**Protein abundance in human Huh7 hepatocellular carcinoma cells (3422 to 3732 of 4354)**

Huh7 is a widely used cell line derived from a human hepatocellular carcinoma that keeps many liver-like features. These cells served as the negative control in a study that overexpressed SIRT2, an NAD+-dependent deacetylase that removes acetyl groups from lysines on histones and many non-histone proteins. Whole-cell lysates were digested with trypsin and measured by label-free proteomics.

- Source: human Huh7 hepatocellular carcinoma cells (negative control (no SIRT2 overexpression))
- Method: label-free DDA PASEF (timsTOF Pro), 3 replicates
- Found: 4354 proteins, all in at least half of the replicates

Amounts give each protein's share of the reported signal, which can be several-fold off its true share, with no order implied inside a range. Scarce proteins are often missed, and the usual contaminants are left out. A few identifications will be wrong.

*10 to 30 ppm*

| gene | name |
| --- | --- |
| AAGAB | Alpha- and gamma-adaptin-binding protein p34 |
| ABAT | 4-aminobutyrate aminotransferase, mitochondrial |
| ACOX3 | Peroxisomal acyl-coenzyme A oxidase 3 |
| ACTR10 | Actin-related protein 10 |
| AGFG1 | Arf-GAP domain and FG repeat-containing protein 1 |
| ALDH16A1 | Aldehyde dehydrogenase family 16 member A1 |
| AMFR | E3 ubiquitin-protein ligase AMFR |
| ANAPC1 | Anaphase-promoting complex subunit 1 |
| ANAPC10 | Anaphase-promoting complex subunit 10 |
| ANAPC4 | Anaphase-promoting complex subunit 4 |
| ANKRD17 | Ankyrin repeat domain-containing protein 17 |
| ARHGEF2 | Rho guanine nucleotide exchange factor 2 |
| ARID3B | AT-rich interactive domain-containing protein 3B |
| ARMT1 | Damage-control phosphatase ARMT1 |
| ARRB1 | Beta-arrestin-1 |
| ASH2L | Set1/Ash2 histone methyltransferase complex subunit ASH2 |
| ATP6AP2 | Renin receptor |
| ATXN2 | Ataxin-2 |
| AUH | Methylglutaconyl-CoA hydratase, mitochondrial |
| BCAT1 | Branched-chain-amino-acid aminotransferase, cytosolic |
| BORCS5 | BLOC-1-related complex subunit 5 |
| BORCS7 | BLOC-1-related complex subunit 7 |
| BRCC3 | Lys-63-specific deubiquitinase BRCC36 |
| BUD31 | Protein BUD31 homolog |
| C11orf68 | UPF0696 protein C11orf68 |
| C2CD2L | Phospholipid transfer protein C2CD2L |
| C2orf49 | Ashwin |
| CAB39 | Calcium-binding protein 39 |
| CARMIL1 | F-actin-uncapping protein LRRC16A |
| CD320 | CD320 antigen |
| CD81 | CD81 antigen |
| CDC123 | Translation initiation factor eIF2 assembly protein |
| CDC42BPA | Serine/threonine-protein kinase MRCK alpha |
| CDK2 | Cyclin-dependent kinase 2 |
| CEBPB | CCAAT/enhancer-binding protein beta |
| CEP55 | Centrosomal protein of 55 kDa |
| CHAF1A | Chromatin assembly factor 1 subunit A |
| CHD1 | Chromodomain-helicase-DNA-binding protein 1 |
| CHD2 | Chromodomain-helicase-DNA-binding protein 2 |
| CHM | Rab proteins geranylgeranyltransferase component A 1 |
| CHMP1A | Charged multivesicular body protein 1a |
| CHST14 | Carbohydrate sulfotransferase 14 |
| CLCN7 | H(+)/Cl(-) exchange transporter 7 |
| CLYBL | Citramalyl-CoA lyase, mitochondrial |
| CNOT7 | CCR4-NOT transcription complex subunit 7 |
| CNPY3 | Protein canopy homolog 3 |
| COA1 | Cytochrome c oxidase assembly factor 1 homolog |
| COQ3 | Ubiquinone biosynthesis O-methyltransferase, mitochondrial |
| COQ5 | 2-methoxy-6-polyprenyl-1,4-benzoquinol methylase, mitochondrial |
| CPPED1 | Serine/threonine-protein phosphatase CPPED1 |
| CSK | Tyrosine-protein kinase CSK |
| CSNK1G2 | Casein kinase I isoform gamma-2 |
| CSRP2 | Cysteine and glycine-rich protein 2 |
| CUL5 | Cullin-5 |
| CUX1 | Protein CASP |
| DCTN3 | Dynactin subunit 3 |
| DDX20 | Probable ATP-dependent RNA helicase DDX20 |
| DDX28 | Probable ATP-dependent RNA helicase DDX28 |
| DGUOK | Deoxyguanosine kinase, mitochondrial |
| DHRS1 | Dehydrogenase/reductase SDR family member 1 |
| DHRS2 | Dehydrogenase/reductase SDR family member 2, mitochondrial |
| DHRS3 | Short-chain dehydrogenase/reductase 3 |
| DOLPP1 | Dolichyldiphosphatase 1 |
| DPP9 | Dipeptidyl peptidase 9 |
| DRAP1 | Dr1-associated corepressor |
| DYNLT1 | Dynein light chain Tctex-type 1 |
| EHMT1 | Histone-lysine N-methyltransferase EHMT1 |
| EHMT2 | Histone-lysine N-methyltransferase EHMT2 |
| EMC9 | ER membrane protein complex subunit 9 |
| ENAH | Protein enabled homolog |
| EOGT | EGF domain-specific O-linked N-acetylglucosamine transferase |
| ERC1 | ELKS/Rab6-interacting/CAST family member 1 |
| ERCC2 | General transcription and DNA repair factor IIH helicase subunit XPD |
| EXOC5 | Exocyst complex component 5 |
| EXOC7 | Exocyst complex component 7 |
| FAF1 | FAS-associated factor 1 |
| FAM114A1 | Protein NOXP20 |
| FAM234A | Protein FAM234A |
| FAM83H | Protein FAM83H |
| FAM91A1 | Protein FAM91A1 |
| FBXL18 | F-box/LRR-repeat protein 18 |
| FGB | Fibrinogen beta chain |
| FMNL2 | Formin-like protein 2 |
| FMR1 | Fragile X messenger ribonucleoprotein 1 |
| FNBP4 | Formin-binding protein 4 |
| FOXK1 | Forkhead box protein K1 |
| FRG1 | Protein FRG1 |
| FSAF1 | 40S small subunit processome assembly factor 1 |
| FURIN | Furin |
| GAK | Cyclin-G-associated kinase |
| GATAD2B | Transcriptional repressor p66-beta |
| GCHFR | GTP cyclohydrolase 1 feedback regulatory protein |
| GDAP2 | Ganglioside-induced differentiation-associated protein 2 |
| GEMIN4 | Gem-associated protein 4 |
| GNAQ | Guanine nucleotide-binding protein G(q) subunit alpha |
| GNG12 | Guanine nucleotide-binding protein G(I)/G(S)/G(O) subunit gamma-12 |
| GOLGA1 | Golgin subfamily A member 1 |
| GOLM1 | Golgi membrane protein 1 |
| GPC1 | Glypican-1 |
| GTF2H2C | General transcription factor IIH subunit 2-like protein |
| GTF2H3 | General transcription factor IIH subunit 3 |
| GTPBP1 | GTP-binding protein 1 |
| GUF1 | Translation factor GUF1, mitochondrial |
| HERC4 | Probable E3 ubiquitin-protein ligase HERC4 |
| HMG20A | High mobility group protein 20A |
| HS1BP3 | HCLS1-binding protein 3 |
| IGF1R | Insulin-like growth factor 1 receptor |
| INTS13 | Integrator complex subunit 13 |
| INTS5 | Integrator complex subunit 5 |
| IRF2BP1 | Interferon regulatory factor 2-binding protein 1 |
| ISG20L2 | Interferon-stimulated 20 kDa exonuclease-like 2 |
| ITGA1 | Integrin alpha-1 |
| KDM2A | Lysine-specific demethylase 2A |
| KDM3B | Lysine-specific demethylase 3B |
| KIF13B | Kinesin-like protein KIF13B |
| KIF22 | Kinesin-like protein KIF22 |
| KIF2A | Kinesin-like protein KIF2A |
| KIFC3 | Kinesin-like protein KIFC3 |
| KLC2 | Kinesin light chain 2 |
| KNOP1 | Lysine-rich nucleolar protein 1 |
| LAMB2 | Laminin subunit beta-2 |
| LDAH | Lipid droplet-associated hydrolase |
| LGALS3BP | Galectin-3-binding protein |
| LIPC | Hepatic triacylglycerol lipase |
| LRRC57 | Leucine-rich repeat-containing protein 57 |
| LRRC8E | Volume-regulated anion channel subunit LRRC8E |
| LRWD1 | Leucine-rich repeat and WD repeat-containing protein 1 |
| LTV1 | Protein LTV1 homolog |
| LYPLAL1 | Lysophospholipase-like protein 1 |
| MANBA | Beta-mannosidase |
| MAP2K3 | Dual specificity mitogen-activated protein kinase kinase 3 |
| MAPK3 | Mitogen-activated protein kinase 3 |
| MARK2 | Serine/threonine-protein kinase MARK2 |
| MBD2 | Methyl-CpG-binding domain protein 2 |
| MCUR1 | Mitochondrial calcium uniporter regulator 1 |
| ME1 | NADP-dependent malic enzyme |
| MED14 | Mediator of RNA polymerase II transcription subunit 14 |
| MED18 | Mediator of RNA polymerase II transcription subunit 18 |
| MED27 | Mediator of RNA polymerase II transcription subunit 27 |
| MEN1 | Menin |
| MET | Hepatocyte growth factor receptor |
| METTL15 | 12S rRNA N(4)-cytidine methyltransferase METTL15 |
| METTL3 | N(6)-adenosine-methyltransferase catalytic subunit METTL3 |
| MFN1 | Mitofusin-1 |
| MGMT | Methylated-DNA--protein-cysteine methyltransferase |
| MMS19 | MMS19 nucleotide excision repair protein homolog |
| MOB4 | MOB-like protein phocein |
| MPHOSPH6 | M-phase phosphoprotein 6 |
| MPHOSPH8 | M-phase phosphoprotein 8 |
| MRPL32 | Large ribosomal subunit protein bL32m |
| MRPL42 | Large ribosomal subunit protein mL42 |
| MRPS33 | Small ribosomal subunit protein mS33 |
| MTA3 | Metastasis-associated protein MTA3 |
| MTERF3 | Transcription termination factor 3, mitochondrial |
| MTFR1 | Mitochondrial fission regulator 1 |
| MTG2 | Mitochondrial ribosome-associated GTPase 2 |
| MTMR6 | Phosphatidylinositol-3,5-bisphosphate 3-phosphatase MTMR6 |
| MYORG | Myogenesis-regulating glycosidase |
| NAT14 | Probable N-acetyltransferase 14 |
| NECAP2 | Adaptin ear-binding coat-associated protein 2 |
| NEDD4L | E3 ubiquitin-protein ligase NEDD4-like |
| NEK9 | Serine/threonine-protein kinase Nek9 |
| NEPRO | Nucleolus and neural progenitor protein |
| NFYC | Nuclear transcription factor Y subunit gamma |
| NHLRC3 | NHL repeat-containing protein 3 |
| NIPA1 | Magnesium transporter NIPA1 |
| NLN | Neurolysin, mitochondrial |
| NMD3 | 60S ribosomal export protein NMD3 |
| NME6 | Nucleoside diphosphate kinase 6 |
| NOA1 | Nitric oxide-associated protein 1 |
| NOL8 | Nucleolar protein 8 |
| NOM1 | Nucleolar MIF4G domain-containing protein 1 |
| OCRL | Inositol polyphosphate 5-phosphatase OCRL |
| OMA1 | Metalloendopeptidase OMA1, mitochondrial |
| ORAI1 | Calcium release-activated calcium channel protein 1 |
| ORC2 | Origin recognition complex subunit 2 |
| ORMDL3 | ORM1-like protein 3 |
| OSBPL3 | Oxysterol-binding protein-related protein 3 |
| OSGEP | tRNA N6-adenosine threonylcarbamoyltransferase |
| OVCA2 | Esterase OVCA2 |
| PARL | Presenilin-associated rhomboid-like protein, mitochondrial |
| PDLIM7 | PDZ and LIM domain protein 7 |
| PEA15 | Astrocytic phosphoprotein PEA-15 |
| PFDN4 | Prefoldin subunit 4 |
| PIK3C3 | Phosphatidylinositol 3-kinase catalytic subunit type 3 |
| PISD | Phosphatidylserine decarboxylase proenzyme, mitochondrial |
| POLD1 | DNA polymerase delta catalytic subunit |
| POLG2 | DNA polymerase subunit gamma-2 |
| POLR3E | DNA-directed RNA polymerase III subunit RPC5 |
| POM121C | Nuclear envelope pore membrane protein POM 121C |
| PPIL3 | Peptidyl-prolyl cis-trans isomerase-like 3 |
| PPL | Periplakin |
| PPM1A | Protein phosphatase 1A |
| PPP1R8 | Nuclear inhibitor of protein phosphatase 1 |
| PPP1R9B | Neurabin-2 |
| PPP2R2A | Serine/threonine-protein phosphatase 2A 55 kDa regulatory subunit B alpha isoform |
| PPP4R1 | Serine/threonine-protein phosphatase 4 regulatory subunit 1 |
| PPP6R2 | Serine/threonine-protein phosphatase 6 regulatory subunit 2 |
| PRC1 | Protein regulator of cytokinesis 1 |
| PRIM1 | DNA primase small subunit |
| PRRC2C | Protein PRRC2C |
| PSMG2 | Proteasome assembly chaperone 2 |
| PTBP2 | Polypyrimidine tract-binding protein 2 |
| PTGFRN | Prostaglandin F2 receptor negative regulator |
| PTK2 | Focal adhesion kinase 1 |
| PUM1 | Pumilio homolog 1 |
| PURA | Transcriptional activator protein Pur-alpha |
| PUS7 | Pseudouridylate synthase 7 homolog |
| QTRT1 | Queuine tRNA-ribosyltransferase catalytic subunit 1 |
| RAB29 | Ras-related protein Rab-7L1 |
| RAP1GDS1 | Rap1 GTPase-GDP dissociation stimulator 1 |
| RBBP6 | E3 ubiquitin-protein ligase RBBP6 |
| RBM45 | RNA-binding protein 45 |
| RBMX2 | RNA-binding motif protein, X-linked 2 |
| RETREG3 | Reticulophagy regulator 3 |
| RHBDD1 | Rhomboid-related protein 4 |
| RIOX1 | Ribosomal oxygenase 1 |
| RNF170 | E3 ubiquitin-protein ligase RNF170 |
| RNF5 | E3 ubiquitin-protein ligase RNF5 |
| ROCK1 | Rho-associated protein kinase 1 |
| RPAP3 | RNA polymerase II-associated protein 3 |
| RPP40 | Ribonuclease P protein subunit p40 |
| RPRD2 | Regulation of nuclear pre-mRNA domain-containing protein 2 |
| RSPRY1 | RING finger and SPRY domain-containing protein 1 |
| RTKN | Rhotekin |
| RUFY1 | RUN and FYVE domain-containing protein 1 |
| SAP30 | Histone deacetylase complex subunit SAP30 |
| SCML2 | Sex comb on midleg-like protein 2 |
| SDC1 | Syndecan-1 |
| SEC24B | Protein transport protein Sec24B |
| SENP3 | Sentrin-specific protease 3 |
| SFXN2 | Sideroflexin-2 |
| SH3BGRL | Adapter SH3BGRL |
| SHC1 | SHC-transforming protein 1 |
| SLC15A1 | Solute carrier family 15 member 1 |
| SLC20A2 | Sodium-dependent phosphate transporter 2 |
| SLC25A19 | Mitochondrial thiamine pyrophosphate carrier |
| SLC25A32 | Solute carrier family 25 member 32 |
| SLC25A33 | Solute carrier family 25 member 33 |
| SLC25A44 | Solute carrier family 25 member 44 |
| SLC30A5 | Proton-coupled zinc antiporter SLC30A5 |
| SLC35F2 | Solute carrier family 35 member F2 |
| SLC39A10 | Zinc transporter ZIP10 |
| SLC4A1AP | Kanadaptin |
| SMAD2 | Mothers against decapentaplegic homolog 2 |
| SMARCA2 | SWI/SNF-related matrix-associated actin-dependent regulator of chromatin subfamily A member 2 |
| SMC5 | Structural maintenance of chromosomes protein 5 |
| SMYD5 | Protein-lysine N-trimethyltransferase SMYD5 |
| SPINT2 | Kunitz-type protease inhibitor 2 |
| SSU72 | RNA polymerase II subunit A C-terminal domain phosphatase SSU72 |
| STAG1 | Cohesin subunit SA-1 |
| STARD10 | START domain-containing protein 10 |
| STX18 | Syntaxin-18 |
| STX8 | Syntaxin-8 |
| TAF4 | Transcription initiation factor TFIID subunit 4 |
| TAF5 | Transcription initiation factor TFIID subunit 5 |
| TENT4B | Terminal nucleotidyltransferase 4B |
| TESC | Calcineurin B homologous protein 3 |
| TGFBR3 | Transforming growth factor beta receptor type 3 |
| THG1L | Probable tRNA(His) guanylyltransferase |
| THYN1 | Thymocyte nuclear protein 1 |
| TIA1 | Cytotoxic granule associated RNA binding protein TIA1 |
| TIMM8B | Mitochondrial import inner membrane translocase subunit Tim8 B |
| TLE3 | Transducin-like enhancer protein 3 |
| TMEM160 | Transmembrane protein 160 |
| TMEM259 | Membralin |
| TMEM263 | Transmembrane protein 263 |
| TMF1 | TATA element modulatory factor |
| TMPPE | Transmembrane protein with metallophosphoesterase domain |
| TMUB2 | Transmembrane and ubiquitin-like domain-containing protein 2 |
| TNS3 | Tensin-3 |
| TOMM40L | Mitochondrial import receptor subunit TOM40B |
| TPCN1 | Two pore channel protein 1 |
| TPMT | Thiopurine S-methyltransferase |
| TRAF2 | TNF receptor-associated factor 2 |
| TRAPPC1 | Trafficking protein particle complex subunit 1 |
| TRMU | Mitochondrial tRNA-specific 2-thiouridylase 1 |
| TSPAN4 | Tetraspanin-4 |
| TSPYL2 | Testis-specific Y-encoded-like protein 2 |
| TTK | Dual specificity protein kinase TTK |
| TUBB3 | Tubulin beta-3 chain |
| TUBGCP3 | Gamma-tubulin complex component 3 |
| UBE2J2 | Ubiquitin-conjugating enzyme E2 J2 |
| UBE3C | Ubiquitin-protein ligase E3C |
| UBLCP1 | Ubiquitin-like domain-containing CTD phosphatase 1 |
| UBQLN4 | Ubiquilin-4 |
| UNG | Uracil-DNA glycosylase |
| USP15 | Ubiquitin carboxyl-terminal hydrolase 15 |
| USP28 | Ubiquitin carboxyl-terminal hydrolase 28 |
| USP33 | Ubiquitin carboxyl-terminal hydrolase 33 |
| VARS2 | Valine--tRNA ligase, mitochondrial |
| VPS26B | Vacuolar protein sorting-associated protein 26B |
| VPS36 | Vacuolar protein-sorting-associated protein 36 |
| VRK2 | Serine/threonine-protein kinase VRK2 |
| VTI1A | Vesicle transport through interaction with t-SNAREs homolog 1A |
| WAPL | Wings apart-like protein homolog |
| WASHC4 | WASH complex subunit 4 |
| WDHD1 | WD repeat and HMG-box DNA-binding protein 1 |
| WDR48 | WD repeat-containing protein 48 |
| WDR70 | WD repeat-containing protein 70 |
| WIZ | Protein Wiz |
| WNK1 | Serine/threonine-protein kinase WNK1 |
| XXYLT1 | Xyloside xylosyltransferase 1 |
| YJU2 | Splicing factor YJU2 |
| YY1 | Transcriptional repressor protein YY1 |
| ZC3H13 | Zinc finger CCCH domain-containing protein 13 |
| ZCCHC9 | Zinc finger CCHC domain-containing protein 9 |
| ZDHHC4 | Palmitoyltransferase ZDHHC4 |
| ZFC3H1 | Zinc finger C3H1 domain-containing protein |
| ZNF512 | Zinc finger protein 512 |
| ZNF830 | Zinc finger protein 830 |